Mettl3 mRNA m(6)A methyltransferase in Rattus norvegicus

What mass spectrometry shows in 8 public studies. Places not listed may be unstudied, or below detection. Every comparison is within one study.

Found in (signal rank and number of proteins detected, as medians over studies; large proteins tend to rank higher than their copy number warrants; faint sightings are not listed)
heart primordium; rank 2400 of 7200 (1 study)
R28 cells; rank 2400 of 4200 (1 study)
primitive heart tube; rank 3400 of 7100 (1 study)
neurointermediate lobe of pituitary; rank 3400 of 7300 (2 studies, 2200 to 4700)
cultured neuronal cells; rank 3800 of 6300 (1 study)
spinal cord; rank 4400 of 7100 (1 study)
INS-1E cells; rank 6500 of 10000 (1 study)

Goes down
7-day myotubes vs undifferentiated myoblasts — membrane-enriched fraction of rat L6 myoblast cell line differentiated into myotubes — 1.5x (n=3)

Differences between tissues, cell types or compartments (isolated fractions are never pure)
nucleus vs total lysate — Rattus norvegicus INS-1E cells — 2.2x higher (n=3)